A0A287FAD4 – Uncharacterized protein, Hordeum vulgare

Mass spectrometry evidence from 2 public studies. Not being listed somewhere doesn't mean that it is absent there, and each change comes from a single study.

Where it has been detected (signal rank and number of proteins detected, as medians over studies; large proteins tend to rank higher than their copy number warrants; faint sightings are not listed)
- root [#210 of 1900 (1 study)]
- shoot [#210 of 1800 (1 study)]
- root tip [#310 of 3900 (1 study)]

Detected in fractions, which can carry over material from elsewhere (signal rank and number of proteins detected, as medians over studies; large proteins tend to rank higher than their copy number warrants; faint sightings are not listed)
- root tip, chromosome-depleted fraction [#140 of 4200 (1 study)]
- root tip, chromosomes [#350 of 3400 (1 study)]